Cbx2, Chromobox protein homolog 2, Mus musculus [P30658]

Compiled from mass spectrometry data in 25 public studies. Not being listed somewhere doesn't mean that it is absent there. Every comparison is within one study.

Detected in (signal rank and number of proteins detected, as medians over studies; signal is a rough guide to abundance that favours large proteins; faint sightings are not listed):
embryo head [no. 2000 of 7400 (1 study)]
neural stem cells [no. 2100 of 6200 (2 studies)]
somites [no. 2300 of 7500 (1 study)]
anterior presomitic mesoderm [no. 2600 of 7500 (1 study)]
posterior presomitic mesoderm [no. 2700 of 7400 (1 study)]
embryo [no. 2300 of 5400 (2 studies, 1600 to 3000)]
MII oocytes [no. 2300 of 5200 (2 studies, 2100 to 2500)]
gastruloids [no. 2200 of 4400 (1 study)]
late 1-cell embryo [no. 2400 of 5200 (2 studies, 2300 to 2500)]
head [no. 2600 of 5800 (1 study)]
neocortex [no. 2900 of 5100 (1 study)]
lung tumor [no. 2700 of 4400 (1 study)]
late 2-cell embryo [no. 3500 of 5200 (2 studies, 3300 to 3700)]
Th2 cells [no. 4500 of 7200 (1 study)]
embryonic stem cells [no. 4400 of 7000 (2 studies, 4100 to 4700)]
hepatoma cells [no. 5000 of 8600 (1 study)]

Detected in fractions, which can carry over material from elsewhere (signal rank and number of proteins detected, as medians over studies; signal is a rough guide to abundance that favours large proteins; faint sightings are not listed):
embryonic stem cells, chromatin [no. 700 of 2900 (1 study)]

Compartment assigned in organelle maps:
nucleus, including nuclear pore complex [cortical neurons]
nuclear pore complex/nuclear [primary neurons]

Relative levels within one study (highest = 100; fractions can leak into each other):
MII oocytes 100, late 1-cell embryo 84, late 2-cell embryo 46, 4-cell embryo 36, down to blastocyst 12
fractions of neural stem cells: nucleus 100, whole 33, cytosol 17

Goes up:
anti-CD40 + IL-4 (40 h) vs naive, in B cells purified from lymph nodes of adult C57BL/6 mice: quantified only in CD40 + IL-4 (n=3)
late G1 (high phospho-Rb) vs G0/early G1 (low phospho-Rb), in activated OT-1 CD8 T cells expanded in culture from mouse lymph nodes, fixed and sorted by cell cycle phase: 1.6x (n=3)
CD3/CD28 stimulation for 48 h vs not stimulated, Foxk1 knockout, in CD8+ T cells from wild-type mice: 3.1x (n=4)
72 h of epiblast-like cell induction vs untreated, in mouse embryonic stem cells (E14TG2a) differentiated towards epiblast-like cells: 2.1x (n=4)
72 h vs 0 h, in mouse embryonic stem cell-derived gastruloids: 3.2x (n=3)
96 h vs 0 h, in mouse embryonic stem cell-derived gastruloids: 3.8x (n=3)
120 h vs 0 h, in mouse embryonic stem cell-derived gastruloids: 5.7x (n=3)
48 h vs 0 h, in mouse embryonic stem cell-derived gastruloids: 2.1x (n=3)
Foxn1 overexpression vs GFP control, both in normoxia, in cultured mouse keratinocytes co-cultured with dermal fibroblasts: 1.7x
Foxn1 overexpression vs GFP control, both in hypoxia, in cultured mouse keratinocytes co-cultured with dermal fibroblasts: 2.3x
anti-THSD7A IgG vs control IgG, in wild-type mice, in isolated glomeruli of mice: 2.1x (n=7)

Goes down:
Compound 27 Elovl1 inhibitor (5 days) vs vehicle, in cytoplasmic fraction of bone marrow cells from INR leukemic mice co-cultured with bone marrow endothelial cells: 2.2x (n=3)
Compound 27 Elovl1 inhibitor (7 days) vs vehicle, in membrane fraction of bone marrow cells from INR leukemic mice co-cultured with bone marrow endothelial cells: quantified only in 7 d vehicle (n=3)
cycloheximide (9 h) vs untreated (9 h), in cultured early preimplantation embryos of mice: 2.7x (n=2)
cycloheximide (12 h) vs untreated (12 h), in cultured early preimplantation embryos of mice: 2.5x (n=2)
Ctu1 knockout vs control, both with 50 nM rapamycin, in mouse EPP2 pancreatic cancer cells with doxycycline-induced Cas9: 1.7x (n=5)
Elp3 knockout vs control, both with 50 nM rapamycin, in mouse EPP2 pancreatic cancer cells with doxycycline-induced Cas9: 1.7x (n=5)
50 nM rapamycin (40 h) vs DMSO in Ctu1 knockout cells, in mouse EPP2 pancreatic cancer cells with doxycycline-induced Cas9: 1.6x (n=5)
late 2-cell embryo vs late 1-cell embryo, in mouse oocytes and preimplantation embryos: 1.8x (n=3)
Tmed6 knockdown vs control, in mouse MIN6 pancreatic beta-cells: 2.1x (n=4)
zygotene vs leptotene spermatocytes, in sorted male germ cells from mouse testis: 1.8x (n=3)
early pachytene vs zygotene spermatocytes, in sorted male germ cells from mouse testis: 2.1x (n=3)

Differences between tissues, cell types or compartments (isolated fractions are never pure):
BFP-positive vs reporter-negative cells, in FACS-sorted cells from mouse embryonic stem cell-derived gastruloids: 4.1x lower (n=3)
nucleus vs whole cell input, in mouse neural stem cells: 3x higher (n=4)
nucleus vs cytosol, in mouse neural stem cells: 5.5x higher (n=4)